# Gallus gallus XP_004944228.1 calpain small subunit 2

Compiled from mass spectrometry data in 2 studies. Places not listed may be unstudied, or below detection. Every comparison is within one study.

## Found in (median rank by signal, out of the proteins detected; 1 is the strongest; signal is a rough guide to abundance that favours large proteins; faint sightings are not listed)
DF-1 cells  no. 890 of 2800 (1 study)
egg tooth  no. 650 of 1400 (1 study)
upper beak epithelium  no. 680 of 1500 (1 study)